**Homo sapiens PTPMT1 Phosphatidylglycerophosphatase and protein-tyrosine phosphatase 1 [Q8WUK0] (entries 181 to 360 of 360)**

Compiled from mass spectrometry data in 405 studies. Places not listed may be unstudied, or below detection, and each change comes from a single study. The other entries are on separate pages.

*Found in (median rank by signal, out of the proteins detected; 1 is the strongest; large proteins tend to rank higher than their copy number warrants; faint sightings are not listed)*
DLD-1 cells; no. 4800 of 9300 (2 studies, 4100 to 5600)
kidney tubulointerstitium; no. 4200 of 6800 (1 study)
EGI-1 cells; no. 3800 of 5800 (1 study)
pancreatic islets; no. 4200 of 6900 (1 study)
A375R cells; no. 3800 of 5600 (1 study)
peripheral blood mononuclear cells; no. 4100 of 6600 (1 study)
exocrine pancreas; no. 4200 of 6700 (1 study)
H460 cells; no. 4100 of 6500 (1 study)
OVCAR-3 cells; no. 4800 of 8700 (2 studies, 4300 to 5300)
HT-1080 cells; no. 4800 of 8500 (2 studies, 4500 to 5000)
myocardium; no. 4000 of 6000 (1 study)
LP-1 cells; no. 4700 of 8100 (1 study)
colon cancer cells; no. 4100 of 6100 (1 study)
cancer-associated fibroblasts; no. 4100 of 6400 (1 study)
NCI-H1568 cells; no. 4400 of 7200 (1 study)
Caco-2 cells (Homo sapiens with Severe acute respiratory syndrome coronavirus 2); no. 4000 of 5900 (2 studies, 3100 to 4900)
SNU-423 cells; no. 4200 of 6600 (1 study)
liver metastasis; no. 4400 of 7000 (1 study)
HMy2.C1R cells; no. 4600 of 7700 (1 study)
CD8+ CAR-T cells; no. 4200 of 6400 (1 study)
Hep3B2.1-7 cells; no. 4200 of 6600 (1 study)
GAMG cells; no. 4200 of 6600 (1 study)
MAST109 cells; no. 4900 of 8700 (1 study)
Flp-In T-REx 293 cells; no. 4800 of 8300 (1 study)
pericytes; no. 4300 of 6500 (1 study)
RKO cells; no. 4200 of 6300 (2 studies, 3600 to 4800)
MEG-01 cells; no. 4600 of 7400 (1 study)
KG-1 cells; no. 4100 of 6000 (1 study)
HFFF2 cells (Homo sapiens with Human betaherpesvirus 5); no. 4400 of 6800 (1 study)
VCaP cells; no. 4500 of 7100 (1 study)
Huh7 cells (Homo sapiens with Severe acute respiratory syndrome coronavirus 2); no. 4700 of 7600 (1 study)
SUM159PT cells; no. 4300 of 6400 (2 studies, 3600 to 5000)
Jurkat cells; no. 4900 of 8300 (2 studies, 3600 to 6200)
KCNR cells; no. 5100 of 8700 (1 study)
pancreatic tumor; no. 4900 of 8200 (2 studies, 4500 to 5300)
HaCaT cells; no. 5200 of 9000 (2 studies, 4900 to 5500)
liver sinusoidal endothelial cells; no. 4500 of 6800 (1 study)
Ramos cells; no. 4500 of 6600 (1 study)
OECM-1 cells; no. 4500 of 6700 (1 study)
T-ALL cells; no. 4800 of 7500 (1 study)
MCF7 and T47D cells; no. 4800 of 7400 (1 study)
BT-549 cells; no. 4700 of 7000 (1 study)
melanoma; no. 4800 of 7300 (1 study)
ARPE-19 cells; no. 5100 of 8300 (1 study)
MV4-11 cells; no. 4800 of 7400 (3 studies, 4400 to 5100)
MD55A3 cells; no. 4900 of 7700 (1 study)
organotypic epidermis; no. 4600 of 6700 (1 study)
LPS141 cells; no. 4600 of 6600 (1 study)
kidney endothelial cells; no. 5200 of 8500 (1 study)
U937 cells; no. 4900 of 7300 (1 study)
colon organoids; no. 5000 of 7500 (1 study)
kidney tubular epithelial cells; no. 5600 of 9200 (1 study)
iPSC-derived retinal pigment epithelium; no. 5000 of 7600 (1 study)
Merkel cell carcinoma xenograft tumor (Homo sapiens with Mus musculus); no. 6000 of 11000 (1 study)
skin organoid epidermis; no. 4900 of 7100 (1 study)
JJN-3 cells; no. 5400 of 8400 (1 study)
cardiac endothelial cells; no. 5400 of 8400 (1 study)
COR-L24 cells; no. 5500 of 8500 (1 study)
lung endothelial cells; no. 5500 of 8500 (1 study)
Ewing sarcoma cells; no. 5100 of 7300 (1 study)
Mast97 cells; no. 5600 of 8700 (1 study)
HUVEC; no. 5700 of 8900 (2 studies, 5400 to 5900)
SH-SY5Y cells; no. 5800 of 9000 (4 studies, 5500 to 6700)
MEL202 R625G-DEG cells; no. 5400 of 7900 (1 study)
brain endothelial cells; no. 5700 of 8500 (1 study)
liver endothelial cells; no. 5700 of 8400 (1 study)
ovarian tumor; no. 5900 of 8900 (1 study)
aortic endothelial cells; no. 5900 of 8600 (1 study)
colorectal tumor; no. 6400 of 10000 (1 study)
iPSC-derived dopaminergic neurons; no. 6000 of 8800 (1 study)
lentoid bodies; no. 6000 of 8700 (1 study)
SK-MEL-28 cells; no. 6800 of 11000 (1 study)
foreskin fibroblasts; no. 6200 of 8800 (1 study)

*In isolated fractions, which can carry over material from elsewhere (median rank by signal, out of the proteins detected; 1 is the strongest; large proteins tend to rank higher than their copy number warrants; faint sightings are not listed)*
HEK293T cells, mitochondria; no. 670 of 2700 (2 studies, 660 to 680)
AMO-1 cells, cell surface; no. 940 of 3400 (1 study)
LAPC-4 cells, extracellular vesicles; no. 1700 of 5600 (1 study)

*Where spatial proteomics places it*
mitochondrion; U2OS cells, NCI-H1568 cells, NCI-H1975 cells, NCI-H2009 cells, NCI-H727 cells, Flp-In 293 cells, MRC-5 cells, fibroblasts, HEK293 cells, A549 cells

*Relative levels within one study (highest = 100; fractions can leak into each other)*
autonomic ganglia cancer cell lines 100, pancreas cancer cell lines 86, pleura cancer cell lines 78, esophagus cancer cell lines 67, down to biliary tract cancer cell lines 34
T47D cells 100, MCF7 cells 56, SUM149PT cells 54, HCC1419 cells 45, down to CAL-51 cells 26
SU.86.86 cells 100, KYSE-270 cells 63, TT cells 59, COR-L24 cells 32
Hep3B cells 100, HuH-6 cells 91, HepG2 cells 77, HuH-1 cells 54, down to SNU-387 cells 15
Hep3B cells 100, Huh-6 cells 91, HepG2 cells 77, HuH-1 cells 55, down to SNU-387 cells 15
fractions of MDA-MB-231 cells: motile vesicles 100, blebbisomes 86, large extracellular vesicles 80, small extracellular vesicles 7

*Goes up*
22Rv1 prostate cancer cells vs benign RWPE-1 cells, both in MEM [human 22Rv1 prostate cancer cells vs human RWPE-1 benign prostate epithelial cells]: 2.4x (n=3)
adipogenic differentiation (14 days) vs undifferentiated [human bone marrow-derived mesenchymal stromal cells expanded in culture]: 5.2x (n=5)
colorectal cancer tumor vs adjacent normal tissue [colon tissue from colorectal cancer patients]: 1.5x (n=45)
conversion into adipocyte-like cells vs non-converted fibroblasts [normal human dermal fibroblasts cultured in vitro]: quantified only in Adipocyte-like (n=6)
30 days of differentiation vs undifferentiated stem cells [human neocortex-derived neuroepithelial stem cell cultures]: 4x (n=3)
60 days of differentiation vs undifferentiated stem cells [human neocortex-derived neuroepithelial stem cell cultures]: 7.5x (n=3)
90 days of differentiation vs undifferentiated stem cells [human neocortex-derived neuroepithelial stem cell cultures]: 7.7x (n=3)
120 days of differentiation vs undifferentiated stem cells [human neocortex-derived neuroepithelial stem cell cultures]: 5.3x (n=2)
rosiglitazone vs solvent control [adipocytes differentiated in culture from stromal vascular fraction cells of human subcutaneous adipose tissue]: 1.6x (n=7)
MRPS27 knockout vs wild type [human HEK293 cells]: 1.7x (n=4)
MRPS31 knockout vs wild type [human HEK293 cells]: 1.7x (n=4)
MFN2-FLAG re-expression vs MFN2 knockout [human HEK293 cells]: 1.5x (n=5)
hypoxia (1% O2, 1 week) vs normoxia (21% O2) [human HEK293 wild-type cells]: 1.8x (n=3)
DMAC1 knockout vs wild type [human HEK293T cells]: 1.5x (n=3)
HCMV infection (72 h) vs mock, in ZAP knockout cells [human HFF-1 foreskin fibroblasts]: 1.7x (n=4)
MG132 (from 2 h after infection) vs no MG132, in vaccinia virus infection at 12 h [human HFFF-TERT fibroblasts]: 1.8x (n=3)
narciclasine (24 h) vs DMSO [human HMC3 microglial cells]: 1.5x (n=3)
iPSC 201B7 vs parental dermal fibroblasts [human induced pluripotent stem cells 201B7 vs human dermal fibroblasts HDF1388 in culture]: 1.6x (n=3)
day 17 of differentiation vs day 0 [human induced pluripotent stem cells differentiated into keratinocytes in culture]: 1.6x (n=5)
day 13 of differentiation vs day 0 iPSCs [human Ff-I01 iPSCs differentiated into hepatocyte-like cells in 2D culture]: 1.4x (n=3)
day 17 of differentiation vs day 0 iPSCs [human Ff-I01 iPSCs differentiated into hepatocyte-like cells in 2D culture]: 3.2x (n=2)
day 21 of differentiation vs day 0 iPSCs [human Ff-I01 iPSCs differentiated into hepatocyte-like cells in 2D culture]: 2.3x (n=3)
activation for 18 h vs unstimulated [human Jurkat T cells]: 1.6x (n=3)
differentiation day 2 (48 h) vs proliferating myoblasts (day -1) [immortalized human KM155C25 skeletal muscle satellite cells]: 1.3x (n=3)
differentiation day 3 (72 h) vs proliferating myoblasts (day -1) [immortalized human KM155C25 skeletal muscle satellite cells]: 1.3x (n=3)
LNCaP prostate cancer cells vs benign RWPE-1 cells, both in MEM [human LNCaP prostate cancer cells vs human RWPE-1 benign prostate epithelial cells]: 3.1x (n=3)
tamoxifen-resistant (TAMR) vs parental, both serum-starved and unstimulated [human MCF7 breast cancer cells]: 2.1x (n=3)
tamoxifen-resistant (TAMR) cells with 4-hydroxytamoxifen vs parental cells in normal medium [human MCF7 breast cancer cells]: 2x (n=3)
palbociclib (7 days) vs DMSO, in serum-containing medium [human MDA-MB-231 breast cancer cells]: 1.6x (n=2)
palbociclib (7 days) vs DMSO, serum-free medium for the last 24 h [human MDA-MB-231 breast cancer cells]: 1.5x (n=3)
CAF-induced MDSC vs immature dendritic cells [monocyte-derived myeloid cells from healthy human blood donors]: 1.7x (n=3)
ALKAL2 with lorlatinib vs ALKAL2 alone, 24 h [human NB1 neuroblastoma cells]: 1.4x (n=2)
PRLX-93936 (500 nM, 10 h) vs DMSO [human PANC-1 pancreatic cancer cells]: 1.7x (n=3)
day 59 duct-like organoids vs day 13 pancreatic progenitors [pancreatic cells differentiated in vitro from human embryonic stem cell line HUES8]: 1.5x (n=3)
500 nM brequinar (7 days) vs DMSO [human PaTu-8902 pancreatic cancer cells]: 1.4x (n=3)
5 uM brequinar (7 days) vs DMSO [human PaTu-8902 pancreatic cancer cells]: 1.4x (n=3)
5 uM brequinar (24 h) vs DMSO [human PaTu-8988T pancreatic cancer cells]: 1.9x (n=3)
day 3 vs day 0 of neuronal induction, 2D culture [human ReNcell neural stem cells differentiated into neurons]: 1.4x (n=2)
day 8 vs day 0 of neuronal induction, 2D culture [human ReNcell neural stem cells differentiated into neurons]: 1.9x (n=2)
day 18 vs day 0 of neuronal induction, 2D culture [human ReNcell neural stem cells differentiated into neurons]: 2.1x (n=2)
day 3 vs day 0 of neuronal induction, 3D culture [human ReNcell neural stem cells differentiated into neurons]: 1.5x (n=2); this study has 2 more such comparisons
10 µM TBBPA vs DMSO (4 days) [in vitro differentiated human SGBS adipocytes]: 1.8x (n=4)
10 µM TCBPA vs DMSO (4 days) [in vitro differentiated human SGBS adipocytes]: 2x (n=4)
10 µM TCBPA vs DMSO (8 days) [in vitro differentiated human SGBS adipocytes]: 1.7x (n=4)
differentiation for 10 days vs undifferentiated, wild type [human SH-SY5Y neuroblastoma cells]: 2.5x (n=3)
long-term endurance training vs untrained, in men [vastus lateralis skeletal muscle of adult men]: 1.3x (n=9)
MZ1-resistant vs parental [human SUM159 breast cancer cells]: 2.2x (n=4)
SW620 vs SW480 cells [human SW620 colorectal adenocarcinoma cells vs human SW480 colorectal adenocarcinoma cells]: 1.6x (n=3)
MVA infection (12 h) vs mock-infected (12 h) [PMA-differentiated human THP-1 macrophages]: 1.4x (n=2)
MVA infection with cytosine arabinoside (12 h) vs mock-infected (12 h) [PMA-differentiated human THP-1 macrophages]: 1.3x (n=2)
PMA-differentiated M0 macrophages vs undifferentiated THP-1 monocytes [PMA-differentiated human THP-1 macrophages vs human THP-1 cells]: 1.8x (n=3)
TBXT-inhibiting DARPin D4 vs control DARPin E3_5, both with IGFBP3 knockout [human UM-Chor1 chordoma cells expressing Cas9]: 1.6x (n=3)

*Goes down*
dBET6-resistant vs parental [human A1847 ovarian cancer cells]: 2.3x (n=4)
thalidomide-degrader-resistant vs parental [human A1847 ovarian cancer cells]: 2.3x (n=4)
auranofin vs untreated control [human A375 melanoma cells]: 2.3x (n=3)
tazemetostat vs DMSO, wild-type HIV-1 infection [human CD4+ T cells infected in vitro with wild-type HIV-1]: 1.6x (n=6)
ATP5F1B knockout vs wild type [human HEK293 cells]: 1.5x (n=3)
elesclomol with CuCl2 vs vehicle (DMSO) [human HT-1080 fibrosarcoma cells]: 1.5x (n=3)
25 µM mitragynine (24 h) vs DMSO vehicle [human HT-29 colorectal adenocarcinoma cells]: 2.4x (n=5)
50 µM mitragynine (24 h) vs DMSO vehicle [human HT-29 colorectal adenocarcinoma cells]: 2.2x (n=5)
day 8 vs day 0 of neuronal differentiation [H9 human embryonic stem cells differentiating into induced neurons by NGN2 induction]: 1.7x (n=2)
day 10 vs day 0 of neuronal differentiation [H9 human embryonic stem cells differentiating into induced neurons by NGN2 induction]: 1.8x (n=2)
day 12 vs day 0 of neuronal differentiation [H9 human embryonic stem cells differentiating into induced neurons by NGN2 induction]: 1.8x (n=2)
lesional psoriasis skin vs healthy control skin [laser-microdissected inner epidermis (excluding stratum corneum) of human skin biopsies]: 1.6x (n=8)
MYLIP knockdown vs non-targeting control [lysosomes isolated by Lyso-IP from human K562 CRISPRi cells (total lysosomal extract)]: 1.7x (n=3)
ATP6V1E1 knockdown vs non-targeting control [lysosomes isolated by Lyso-IP from human K562 CRISPRi cells (total lysosomal extract)]: 1.3x (n=3)
compound T (48 h) vs DMSO [human LNCaP cells]: 3.1x (n=3)
fixed for 24 h (0.3) vs fresh [single human MDA cells]: 1.6x (n=19)
48 h after enzymatic dissociation vs undissociated monolayer [human induced pluripotent stem cell-derived retinal pigment epithelium monolayers]: 1.5x (n=3)
lapatinib plus human serum vs lapatinib alone [human SK-BR-3 breast cancer cells]: 1.6x (n=2)
500 nM decitabine vs untreated [human SKOV3-IP1 ovarian cancer cells]: 2.2x (n=3)
M2-like polarization (IL-4 + IL-13) vs M0 macrophages [PMA-differentiated human THP-1 macrophages]: 1.9x (n=3)
H2O2 (20 min) vs untreated [chromatin fraction of human U2OS cells]: 1.8x (n=4)
oscillatory shear stress vs static [human umbilical vein endothelial cells (HUVEC) cultured under flow or static conditions]: 1.6x (n=4)

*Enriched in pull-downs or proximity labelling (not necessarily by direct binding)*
BirA*-GR pull-down vs BirA* alone, both with dexamethasone [BioID streptavidin pull-downs of BirA*-GR from human Flp-In T-REx 293 cells vs streptavidin pull-downs of BirA* control from human Flp-In T-REx 293 cells]: 1900x (n=2)
TOM20-miniTurbo BioID vs CPT1A-miniTurbo BioID control [streptavidin pull-downs of biotinylated proteins from human HCT116 cells expressing endogenous miniTurbo fusions]: 52x (n=2)
P44L HA-N-MYC pull-down vs control pull-down [anti-HA pull-downs from human HEK293 cells]: 2.3x (n=2)
wild-type GCase pull-down vs empty vector control [anti-FLAG pull-downs from human Flp-In T-REx HEK293 cells inducibly expressing V5-FLAG-tagged GCase or empty vector]: 5.2x (n=2)
E326K GCase pull-down vs empty vector control [anti-FLAG pull-downs from human Flp-In T-REx HEK293 cells inducibly expressing V5-FLAG-tagged GCase or empty vector]: 5.6x (n=2)
L444P GCase pull-down vs empty vector control [anti-FLAG pull-downs from human Flp-In T-REx HEK293 cells inducibly expressing V5-FLAG-tagged GCase or empty vector]: 5.4x (n=2)
TurboID-RNF10 (24 h) pull-down vs TurboID-eGFP (6 h induction) pull-down [streptavidin pull-downs of biotinylated proteins from human HEK293 Flp-In cells expressing TurboID-RNF10 vs streptavidin pull-downs of biotinylated proteins from human HEK293 Flp-In cells expressing TurboID-eGFP]: 6.3x (n=3)
Af1521 beads vs empty beads, with wild-type PARP14 expressed [Af1521 macrodomain pull-downs from human HEK293T cells expressing YFP-PARP14 vs empty control-bead pull-downs from human HEK293T cells expressing YFP-PARP14]: 4.3x (n=5, technical repeats)
Af1521 beads vs empty beads, with macrodomain 1 mutant PARP14 expressed [Af1521 macrodomain pull-downs from human HEK293T cells expressing YFP-PARP14 vs empty control-bead pull-downs from human HEK293T cells expressing YFP-PARP14]: 3.6x (n=5, technical repeats)
TOMM22-FLAG pull-down vs empty vector pull-down, both after tBu-PhoX crosslinking [anti-FLAG pull-downs from mitochondria of human HEK293T cells]: 2.6x (n=5)
AFG3L2-His pull-down vs cells without His-tagged bait [anti-His pull-downs from human HEK293T Flp-In T-REx cells after DSP cross-linking and digitonin lysis]: 5.3x (n=4)
AFG3L2 E408Q-His pull-down vs cells without His-tagged bait [anti-His pull-downs from human HEK293T Flp-In T-REx cells after DSP cross-linking and digitonin lysis]: 3.6x (n=4)
YFP-PML pull-down vs wild-type control pull-down, both untreated [anti-GFP nanobody pull-downs from nuclear extracts of human U2OS cells]: quantified only in YFP-PML untreated (n=4)
YFP-PML pull-down vs wild-type control pull-down, both treated with 1 uM arsenic for 2 h [anti-GFP nanobody pull-downs from nuclear extracts of human U2OS cells]: quantified only in YFP-PML arsenic (n=4)

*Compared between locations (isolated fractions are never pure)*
primary adipocytes vs stromal vascular fraction [Homo sapiens]: 1.7x higher (n=7)
density fraction 7 (mitochondria-enriched EVs) vs fraction 4 (endo-lysosomal-enriched EVs) [extracellular vesicles isolated by density gradient from postmortem brain tissue of individuals with Alzheimer's disease]: 5.9x higher (n=8)
density fraction 8 vs fraction 1 [extracellular vesicles isolated by density gradient from postmortem brain tissue of individuals with Alzheimer's disease]: 4x higher (n=5)
membrane/organelle fraction vs cytosol, resting cells [Homo sapiens CD4+ T cells]: 4.7x higher (n=3)
FOXJ1-positive vs FOXJ1-negative epithelium [laser-microdissected epithelial cells from human fallopian tube lesions and high-grade serous carcinoma]: 2x higher (n=25)
nuclear fraction vs cytoplasmic fraction [Homo sapiens HEK293F cells]: 2.3x lower (n=4)
HepG2 cells vs PH5CH hepatocytes [Homo sapiens]: 1.5x higher (n=3)
liver sinusoidal endothelial cells vs hepatocytes [Homo sapiens]: 3.5x lower (n=3)
MoVes vs small EVs [extracellular vesicles from human MDA-MB-231 breast cancer cells]: 15x higher (n=3)